Valinomycin-treated mouse NIH-3T3 fibroblasts: phosphatidylinositol species at 48 h

Mouse NIH-3T3 fibroblasts were exposed for 48 hours to valinomycin, a potassium ionophore that depolarises mitochondria and induces cell death, or to DMSO vehicle. Phosphatidylinositol species were then profiled by targeted LC-MS/MS. Cells that had detached were discarded, so surviving adherent cells were analysed.

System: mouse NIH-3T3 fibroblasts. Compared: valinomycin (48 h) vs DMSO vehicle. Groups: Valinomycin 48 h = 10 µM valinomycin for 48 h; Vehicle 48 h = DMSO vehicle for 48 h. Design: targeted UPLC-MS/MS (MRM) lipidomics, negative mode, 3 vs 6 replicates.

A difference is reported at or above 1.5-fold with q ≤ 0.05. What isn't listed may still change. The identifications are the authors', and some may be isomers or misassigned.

Of 12 compounds tested, 5 were higher and 4 lower in “Valinomycin 48 h” than in “Vehicle 48 h”.

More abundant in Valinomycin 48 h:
name	fold change	consistent replicates
PI 18:0_22:6	6-fold	3/3
PI 18:0_22:5	4.5-fold	3/3
PI 16:0_20:3	3.5-fold	3/3
PI 18:0_20:3	2.6-fold	3/3
PI 16:0_18:1	2.1-fold	3/3

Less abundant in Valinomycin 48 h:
molecule	fold change	consistent replicates
PI 18:1_20:5	5-fold	3/3
PI 18:1_20:4	2.1-fold	3/3
PI 16:1_18:1	2-fold	3/3
PI 18:1_18:1	1.9-fold	3/3

Species with docosahexaenoate, docosapentaenoate or eicosatrienoate chains rise, most strongly PI 18:0_22:6. Oleate-containing species such as PI 18:1_20:5, PI 18:1_20:4, PI 16:1_18:1 and PI 18:1_18:1 fall, while PI 16:0_18:1, also monounsaturated, goes up. Values are relative proportions within the PI class, not absolute amounts, so a rise in one species partly mirrors falls in others.